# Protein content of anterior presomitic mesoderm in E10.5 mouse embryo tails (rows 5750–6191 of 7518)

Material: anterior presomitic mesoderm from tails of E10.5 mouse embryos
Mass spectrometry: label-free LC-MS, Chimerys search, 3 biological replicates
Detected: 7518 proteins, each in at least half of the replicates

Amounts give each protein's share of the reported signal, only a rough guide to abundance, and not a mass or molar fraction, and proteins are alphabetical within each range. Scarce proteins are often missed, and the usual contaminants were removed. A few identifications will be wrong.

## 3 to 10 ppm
Gene	Name
Abcb6	ATP-binding cassette sub-family B member 6
Aftph	Aftiphilin
Agfg2	Arf-GAP domain and FG repeat-containing protein 2
Ahsg	Alpha-2-HS-glycoprotein
Ap4m1	Putative uncharacterized protein
App	Amyloid-beta precursor protein
Arhgap32	Rho GTPase-activating protein 32
Arhgef18	Rho guanine nucleotide exchange factor 18
Armc9	LisH domain-containing protein ARMC9
Atp9b	Probable phospholipid-transporting ATPase IIB
B4galt1	Beta-1,4-galactosyltransferase 1
Bid	BH3-interacting domain death agonist
Bnip3l	Putative uncharacterized protein
Brpf3	Bromodomain and PHD finger-containing protein 3
Ccdc134	Coiled-coil domain-containing protein 134
Cenpc	Centromere protein C
Chka	Choline kinase alpha
Coq5	2-methoxy-6-polyprenyl-1,4-benzoquinol methylase, mitochondrial
Coq7	5-demethoxyubiquinone hydroxylase, mitochondrial
Crtc2	CREB-regulated transcription coactivator 2
Cyld	Ubiquitin carboxyl-terminal hydrolase CYLD
Dcp1b	DCP1 decapping enzyme homolog b (S. cerevisiae)
Dennd2b	DENN domain-containing protein 2B
Dnajc15	DnaJ homolog subfamily C member 15
Dusp23	Dual specificity protein phosphatase 23
Eif2s3y	Eukaryotic translation initiation factor 2 subunit 3, Y-linked
Eif4ebp1	Putative uncharacterized protein
Erf	ETS domain-containing transcription factor ERF
Fam20b	Glycosaminoglycan xylosylkinase
Fbrs	Probable fibrosin-1
Fbxo28	F-box only protein 28
Foxb1	Forkhead box protein B1
Fundc1	FUN14 domain-containing protein 1
Fzd10	Frizzled-10 like protein
Galm	Aldose 1-epimerase
Garre1	DUF4745 domain-containing protein
Gcc1	GRIP and coiled-coil domain-containing protein 1
Gdpd1	Lysophospholipase D GDPD1
Gigyf1	GRB10-interacting GYF protein 1
Gla	Putative uncharacterized protein
Gnb4	Guanine nucleotide-binding protein subunit beta-4
Gpat4	Glycerol-3-phosphate acyltransferase 4
GRK6	Protein-serine/threonine kinase
Hdac7	Histone deacetylase 7
Hoxb13	Homeobox protein Hox-B13
Hunk	Hunk protein
Hyal2	Hyaluronidase
Itpr1	Inositol 1,4,5-trisphosphate-gated calcium channel ITPR1
Kifap3	Kinesin-associated protein 3
Lpin2	Phosphatidate phosphatase LPIN2
Man1c1	alpha-1,2-Mannosidase
Mideas	ELM2 and Myb/SANT-like domain-containing 1
mKIAA0024	MKIAA0024 protein
Mns1	Meiosis-specific nuclear structural protein 1
Mrpl54	Large ribosomal subunit protein mL54
Mtmr14	Phosphatidylinositol-3,5-bisphosphate 3-phosphatase MTMR14
Mtres1	Protein 1700021F05Rik
Mvb12a	Multivesicular body subunit 12A
Naa38	N-alpha-acetyltransferase 38, NatC auxiliary subunit
Ndrg1	N-myc downstream regulated gene 1
Opa3	Optic atrophy 3 protein homolog
Oxnad1	Oxidoreductase NAD-binding domain-containing protein 1
Paat	ATPase PAAT
Pdlim3	PDZ and LIM domain protein 3
Pgpep1	Pyroglutamyl-peptidase 1
Pir	Pirin
Plekha7	Pleckstrin homology domain-containing family A member 7
Polr1h	DNA-directed RNA polymerase I subunit RPA12
Prkd1	Serine/threonine-protein kinase D1
Prr14l	Proline-rich 14-like
Q9CQ90	Uncharacterized protein C9orf85 homolog
Rab12	Ras-related protein Rab-12
Rasal2	RAS protein activator-like 2
Ric1	RAB6A-GEF complex partner protein 1
Rnf216	E3 ubiquitin-protein ligase RNF216
Rragb	Ras-related GTP-binding protein B
Sav1	Protein salvador homolog 1
Sema5b	Semaphorin-5B
Serinc1	Axotomy induced glycoprotein 2
Setd1b	Histone-lysine N-methyltransferase SETD1B
Shq1	Protein SHQ1 homolog
Sorbs3	Vinexin
Ston1	Stonin-1
Tgoln1	Tgoln1 protein
Thtpa	Thiamine-triphosphatase
Tigar	Fructose-2,6-bisphosphatase TIGAR
Tinf2	Putative uncharacterized protein
Tmem120a	Transmembrane protein 120A
Tmem199	Expressed sequence AI316787
Tmem237	Transmembrane protein 237
Tom1l2	TOM1-like protein 2
Traf3ip1	TRAF3-interacting protein 1
Tsen2	tRNA-splicing endonuclease subunit Sen2
Ube2q2	Ubiquitin-conjugating enzyme E2 Q2
Uprt	Uracil phosphoribosyltransferase homolog
Usp38	Ubiquitin carboxyl-terminal hydrolase 38
Usp40	Ubiquitin carboxyl-terminal hydrolase 40
Wdr54	WD repeat-containing protein 54
Wnt3a	Protein Wnt-3a
Zfyve21	Zinc finger FYVE domain-containing protein 21

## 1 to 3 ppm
Gene name	Protein
1810009N02Rik	Uncharacterized protein
2310022A10Rik	RIKEN cDNA 2310022A10 gene
5031439G07Rik	RIKEN cDNA 5031439G07 gene
8030462N17Rik	RIKEN cDNA 8030462N17 gene
Aamdc	Mth938 domain-containing protein
Abcc1	Multidrug resistance-associated protein 1
Abhd13	Protein ABHD13
Acsl6	Putative uncharacterized protein
Acy3	N-acyl-aromatic-L-amino acid amidohydrolase (carboxylate-forming)
Agpat5	Putative uncharacterized protein
Akap5	A-kinase anchor protein 5
Alcam	CD166 antigen
Alg10b	Dol-P-Glc:Glc(2)Man(9)GlcNAc(2)-PP-Dol alpha-1,2-glucosyltransferase
Anapc11	Anaphase-promoting complex subunit 11
Ankrd10	Ankyrin repeat domain-containing protein 10
Ankrd11	Ankyrin repeat domain-containing protein 11
Ano10	Anoctamin-10
Ap1ar	AP1AR
Ap3s2	Putative uncharacterized protein
Ap4s1	AP-4 complex subunit sigma-1
Arhgef10	Putative uncharacterized protein
Arhgef11	Putative uncharacterized protein
Arl5a	ADP-ribosylation factor-like protein 5A
Arl6ip4	ADP-ribosylation factor-like protein 6-interacting protein 4
Aspm	Abnormal spindle-like microcephaly-associated protein homolog
Atp6v0a2	V-type proton ATPase 116 kDa subunit a 2
Aup1	Ancient ubiquitous protein 1
B130016D09Rik	Beta-retroviral matrix protein domain-containing protein
B3galnt2	UDP-GalNAc:beta-1,3-N-acetylgalactosaminyltransferase 2
B3gat3	Galactosylgalactosylxylosylprotein 3-beta-glucuronosyltransferase 3
B4gat1	Beta-1,4-glucuronyltransferase 1
B9d1	B9 domain-containing protein 1
Baz2b	Bromodomain adjacent to zinc finger domain protein 2B
Bicra	BRD4-interacting chromatin-remodeling complex-associated protein
Bloc1s4	Biogenesis of lysosome-related organelles complex 1 subunit 4
Brms1	BRMS1
Brwd3	Bromodomain and WD repeat-containing protein 3
Camlg	Guided entry of tail-anchored proteins factor CAMLG
Capn6	Calpain-6
Cbr3	Carbonyl reductase [NADPH] 3
Ccdc112	Coiled-coil domain-containing protein 112
Ccdc174	Coiled-coil domain-containing protein 174
Ccdc71l	Coiled-coil domain-containing 71-like
Ccnc	Ccnc protein
Cdh24	Cadherin-24
Cdk16	PCTAIRE-motif protein kinase 1
Cdt1	DNA replication factor Cdt1
Cebpzos	Protein CEBPZOS
Cenpa	Histone H3-like centromeric protein A
Cenpu	Myeloid leukemia factor 1 interacting protein
Cep164	Centrosomal protein of 164 kDa
Cep57	Centrosomal protein of 57 kDa
Cfap298	Cilia- and flagella-associated protein 298
Chid1	Chitinase domain-containing protein 1
Chst7	Carbohydrate sulfotransferase 7
Chsy1	Chondroitin sulfate synthase 1
Churc1	Protein Churchill
Cic	Protein capicua homolog
Cldn6	Claudin
Clptm1l	Lipid scramblase CLPTM1L
Clybl	Citramalyl-CoA lyase, mitochondrial
Cmc1	Putative uncharacterized protein
Cmtm4	CKLF-like MARVEL transmembrane domain-containing protein 4
Coa5	Cytochrome c oxidase assembly factor 5
Coa6	Cytochrome c oxidase assembly factor 6 homolog
Cobl	Cordon-bleu
Col1a1	Collagen alpha-1(I) chain
Commd1	COMM domain containing 1
Coq4	Ubiquinone biosynthesis protein COQ4 homolog, mitochondrial
Creld1	Protein disulfide isomerase Creld1
Cry1	Cryptochrome-1
Ctdsp1	CTD (Carboxy-terminal domain, RNA polymerase II, polypeptide A) small phosphatase 1
Ctnnal1	Alpha-catulin
Cuedc1	CUE domain containing 1
Daam1	MKIAA0666 protein
Dcaf11	DDB1- and CUL4-associated factor 11
Dcaf15	DDB1- and CUL4-associated factor 15
Dcaf6	DDB1- and CUL4-associated factor 6
Ddhd2	Triacylglycerol hydrolase DDHD2
Deptor	Depdc6-001
Dlg5	Disks large homolog 5
Dmac1	Distal membrane-arm assembly complex protein 1
Dmgdh	Dimethylglycine dehydrogenase
Dnajb2	DnaJ homolog subfamily B member 2
Dnajc16	DnaJ homolog subfamily C member 16
Dus2	Dihydrouridine synthase 2-like (SMM1, S. cerevisiae)
Eaf1	ELL-associated factor 1
Ece1	Endothelin-converting enzyme 1
Ecm1	Extracellular matrix protein 1
Egfr	Epidermal growth factor receptor
Eif1b	Eukaryotic translation initiation factor 1b
Eno2	Putative uncharacterized protein
Epc1	Enhancer of polycomb homolog 1
Erv3	Endogenous retroviral sequence 3
Etnk1	Putative uncharacterized protein
Evx1	Homeobox even-skipped homolog protein 1
Exo1	Exonuclease 1
Fabp3-ps1	Uncharacterized protein
Fam110a	Protein FAM110A
Fam111a	Putative uncharacterized protein
Fam114a1	Protein Noxp20
Fam117b	Protein FAM117B
Fam118a	Protein FAM118A
Fam171a1	Family with sequence similarity 171, member A1
Fam172a	1110033M05Rik protein
Fam177a1	Protein FAM177A1
Fam210b	Putative uncharacterized protein
Fam98c	Family with sequence similarity 98, member C
Fbxl20	F-box/LRR-repeat protein 20
Fbxo5	F-box only protein 5
Flad1	FAD synthase
Flywch1	FLYWCH-type zinc finger-containing protein 1
Flywch2	FLYWCH family member 2
Gamt	Guanidinoacetate N-methyltransferase
Gap43	Neuromodulin
Gfod2	Glucose-fructose oxidoreductase domain-containing protein 2
Gid4	Glucose-induced degradation protein 4 homolog
Glce	D-glucuronyl C5-epimerase
Glt8d1	Glycosyltransferase 8 domain-containing protein 1
Gm3839	Glyceraldehyde-3-phosphate dehydrogenase
Gmnn	Geminin
Gna14	Guanine nucleotide-binding protein subunit alpha-14
Gorab	RAB6-interacting golgin
Gorasp1	Putative uncharacterized protein
Gpatch1	G patch domain-containing protein 1
Gprasp3	G protein-coupled receptor associated sorting protein 3
Gramd4	Gramd4 protein
Grb7	Growth factor receptor-bound protein 7
Gtf2a1	Gtf2a1 protein
Gtpbp10	GTP-binding protein 10
Gtpbp6	Putative GTP-binding protein 6
Hip1r	MKIAA0655 protein
Hscb	Iron-sulfur cluster co-chaperone protein HscB, mitochondrial
Iba57	Iron-sulfur cluster assembly factor IBA57, mitochondrial
Icmt	Protein-S-isoprenylcysteine O-methyltransferase
Ifrd2	Interferon-related developmental regulator 2
Ift27	Intraflagellar transport protein 27 homolog
Ift46	Intraflagellar transport protein 46 homolog
Ift88	Intraflagellar transport 88 homolog (Chlamydomonas)
il6st	Interleukin-6 signal transductor
Inpp1	Inositol polyphosphate 1-phosphatase
Itgb3bp	Centromere protein R
Itm2c	Integral membrane protein 2C
Jade1	Protein Jade-1
Kctd3	BTB/POZ domain-containing protein KCTD3
Kgd4	Alpha-ketoglutarate dehydrogenase component 4
Kiaa1549	UPF0606 protein KIAA1549
Klhl26	Kelch-like protein 26
Krit1	Krev interaction trapped protein 1
Lamb3	Laminin subunit beta-3
Lbh	Protein LBH
Leng1	Leukocyte receptor cluster member 1 homolog
Ltbp1	Latent-transforming growth factor beta-binding protein 1
Lyrm2	LYR motif-containing protein 2
Lyrm4	LYR motif-containing protein 4
Maf1	Repressor of RNA polymerase III transcription MAF1 homolog
Mapda	N6-Methyl-AMP deaminase
Mapk8ip3	C-Jun-amino-terminal kinase-interacting protein 3
Mapkap1	Target of rapamycin complex 2 subunit MAPKAP1
Mark1	Non-specific serine/threonine protein kinase
Mcm8	DNA helicase MCM8
Med11	Mediator of RNA polymerase II transcription subunit 11
Mettl14	N(6)-adenosine-methyltransferase non-catalytic subunit METTL14
Mettl5	rRNA N(6)-adenosine-methyltransferase METTL5
Mex3c	RNA-binding E3 ubiquitin-protein ligase MEX3C
Mgat5	Mannoside acetylglucosaminyltransferase 5
Micu2	Calcium uptake protein 2, mitochondrial
Mier2	Mesoderm induction early response protein 2
Mlxip	MLX interacting protein, isoform CRA_a
Mmaa	Methylmalonic aciduria type A homolog, mitochondrial
Mmadhc	Cobalamin trafficking protein CblD
Mnd1	Meiotic nuclear division protein 1 homolog
Mterf4	Transcription termination factor 4, mitochondrial
Mthfr	Methylenetetrahydrofolate reductase
Mttp	Microsomal triglyceride transfer protein large subunit
Mug1	Murinoglobulin-1
Mycn	N-myc proto-oncogene protein
Myo10	Unconventional myosin-X
Nab2	NGFI-A-binding protein 2
Naglu	Naglu
Natd1	Protein NATD1
Nbea	Neurobeachin
Ncf2	Neutrophil cytosol factor 2
Necap2	Putative uncharacterized protein
Nf2	Merlin
Nfrkb	Nuclear factor related to kappa-B-binding protein
Ninl	Ninein-like protein
Nkapd1	Expressed sequence AU019823
Nopchap1	NOP protein chaperone 1
Nqo2	Putative uncharacterized protein
Nrbf2	Nuclear receptor-binding factor 2
Nudt1	Oxidized purine nucleoside triphosphate hydrolase
Nudt19	Acyl-coenzyme A diphosphatase NUDT19
Ofd1	Oral-facial-digital syndrome 1 gene homolog (Human)
Oscp1	Organic solute carrier 1
P3h3	Prolyl 3-hydroxylase 3
Pan3	PAN2-PAN3 deadenylation complex subunit Pan3
Pank3	Pantothenate kinase 3
Panx1	Pannexin
Pars2	Probable proline--tRNA ligase, mitochondrial
Pcbd2	Pterin-4-alpha-carbinolamine dehydratase 2
Pcdh1	Protocadherin 1
Pcgf1	Polycomb group RING finger protein 1
Pcgf5	Polycomb group RING finger protein 5
Pctp	Phosphatidylcholine transfer protein
Pdss2	All trans-polyprenyl-diphosphate synthase PDSS2
Pex1	Peroxisomal ATPase PEX1
Pex39	Peroxisomal biogenesis factor 39
Phaf1	Phagosome assembly factor 1
Pibf1	Progesterone immunomodulatory-binding factor 1
Pigb	GPI alpha-1,2-mannosyltransferase 3
Pik3r1	Phosphatidylinositol 3-kinase regulatory subunit alpha
Pinx1	PIN2/TERF1-interacting telomerase inhibitor 1
Pip4k2a	Phosphatidylinositol-4-phosphate 5-kinase, type II, alpha
Pja1	E3 ubiquitin-protein ligase Praja-1
Plekhf1	Pleckstrin homology domain-containing family F member 1
Plekhg2	Pleckstrin homology domain-containing family G member 2
Plpp3	Phospholipid phosphatase 3
Pltp	Phospholipid transfer protein
Pm20d1	N-fatty-acyl-amino acid synthase/hydrolase PM20D1
Pnkd	MCG114807, isoform CRA_c
Pole4	DNA polymerase epsilon subunit 4
Polg	DNA polymerase subunit gamma-1
Pomp	Proteasome maturation protein
Pop7	Ribonuclease P protein subunit p20
Prag1	Inactive tyrosine-protein kinase PRAG1
Prickle1	Prickle-like protein 1
Proser1	Proline and serine-rich protein 1
Prr11	Proline-rich protein 11
Prune2	Protein prune homolog 2
Ptprj	Receptor-type tyrosine-protein phosphatase eta
Ptprs	Receptor-type tyrosine-protein phosphatase S
Pttg1	Securin
Q8C306	Ig-like domain-containing protein
Q8WUR0	Protein C19orf12 homolog
Qsox1	Sulfhydryl oxidase 1
R3hdm1	R3H domain-containing 1
Rab3a	Ras-related protein Rab-3A
Rabl3	Rab-like protein 3
Rac3	Ras-related C3 botulinum toxin substrate 3
Rad17	Putative uncharacterized protein
Rad54l	DNA repair and recombination protein RAD54-like
Rad9a	Cell cycle checkpoint control protein RAD9A
Rassf2	Ras association domain-containing protein 2
Rbm4b	RNA-binding protein 4B
Rex1bd	Required for excision 1-B domain-containing protein
Rlim	E3 ubiquitin-protein ligase RLIM
Rmc1	Putative uncharacterized protein
Rnase4	Rnase4 protein
Rnf10	Putative uncharacterized protein
Rnf168	E3 ubiquitin-protein ligase RNF168
Rreb1	Ras-responsive element-binding protein 1
Rtkn	Rhotekin
Rtn4ip1	Reticulon 4 interacting protein 1
Rxra	Retinoic acid receptor RXR-alpha
S100a13	Protein S100-A13
Samtor	S-adenosylmethionine sensor upstream of mTORC1
Sdhaf1	Succinate dehydrogenase assembly factor 1, mitochondrial
Septin4	Septin-4
Serpina6	Corticosteroid-binding globulin
Setx	Probable helicase senataxin
Sh3bgrl2	SH3 domain-binding glutamic acid-rich-like protein
Siva1	Apoptosis regulatory protein Siva
Six1	Putative uncharacterized protein
Ska2	SKA complex subunit 2
Slc20a1	Sodium-dependent phosphate transporter 1
Slc38a4	Sodium-coupled neutral amino acid transporter 4
Slc6a6	Transporter
Smim20	Small integral membrane protein 20
Snapin	SNARE-associated protein Snapin
Snx24	Sorting nexin-24
Sowahc	Ankyrin repeat domain-containing protein SOWAHC
Sox2	SRY-box containing gene 2
Sp2	Putative uncharacterized protein
Spg7	Mitochondrial inner membrane m-AAA protease component paraplegin
Spp2	Secreted phosphoprotein 24
Sppl2a	Signal peptide peptidase-like 2A
Spry4	Protein sprouty homolog 4
Spty2d1	Protein SPT2 homolog
Srd5a3	Polyprenal reductase
Ssh1	Protein phosphatase Slingshot homolog 1
St3gal2	CMP-N-acetylneuraminate-beta-galactosamide-alpha-2,3-sialyltransferase 2
Stard5	StAR-related lipid transfer protein 5
Stk11	Serine/threonine-protein kinase STK11
Taf8	Transcription initiation factor TFIID subunit 8
Tbc1d22a	TBC1 domain family member 22A
Tcf15	Transcription factor 15
Tent4b	Non-canonical poly(A) RNA polymerase PAPD5
Terf1	Telomeric repeat-binding factor 1
Tgfb2	Transforming growth factor beta-2
Tgif2	Homeobox protein TGIF2
Timm17a	Mitochondrial import inner membrane translocase subunit Tim17-A
Tmbim6	Bax inhibitor 1
Tmem131	Transmembrane protein 131
Tmem161a	Transmembrane protein 161A
Tmem256	Transmembrane protein 256
Tmem63b	Mechanosensitive cation channel TMEM63B
Tmem65	Transmembrane protein 65
Topors	E3 ubiquitin-protein ligase Topors
Tor1aip2	Torsin-1A-interacting protein 2
Tor2a	Torsin-2A
Tp63	Tumor protein 63
Traf6	TNF receptor-associated factor 6
Trappc9	Trafficking protein particle complex subunit 9
Trim26	Tripartite motif-containing protein 26
Trim44	Tripartite motif-containing protein 44
Trmu	Mitochondrial tRNA-specific 2-thiouridylase 1
Tspan13	Tetraspanin-13
Tsr3	18S rRNA aminocarboxypropyltransferase
Tst	Thiosulfate sulfurtransferase
Ttf1	Transcription termination factor 1
Ttll4	Tubulin monoglutamylase TTLL4
Tusc3	Dolichyl-diphosphooligosaccharide--protein glycosyltransferase subunit TUSC3
Ube2f	NEDD8-conjugating enzyme UBE2F
Ube3b	Ubiquitin-protein ligase E3B
Uckl1	Uridine-cytidine kinase-like 1
Ulk1	Putative uncharacterized protein
Ulk2	Putative uncharacterized protein
Urm1	Ubiquitin-related modifier 1
Usp30	Ubiquitin carboxyl-terminal hydrolase 30
Usp46	Ubiquitin carboxyl-terminal hydrolase 46
Uxt	Protein UXT
Vil1	Villin-1
Vps37a	Vacuolar protein sorting-associated protein 37A
Vps37c	Vacuolar protein sorting-associated protein 37C
Wdr20	MCG14935, isoform CRA_a
Wdr45	WD repeat domain phosphoinositide-interacting protein 4
Wdr81	WD repeat-containing protein 81
Wdtc1	WD and tetratricopeptide repeats protein 1
Xiap	E3 ubiquitin-protein ligase XIAP
Zbtb33	Zinc finger and BTB domain containing 33
Zcchc10	Zinc finger CCHC domain-containing protein 10
Zdbf2	DBF4-type zinc finger-containing protein 2 homolog
Zdhhc3	Palmitoyltransferase ZDHHC3
Zfhx3	Zinc finger homeobox protein 3
Zfp217	Zinc finger protein 217
Zfp36l2	mRNA decay activator protein ZFP36L2
Zfp799	Zinc finger protein 799
Zhx2	Zinc fingers and homeoboxes protein 2
Zic2	Zinc finger protein ZIC 2
Znf260	Zinc finger protein 260
Znf668	Zinc finger protein 668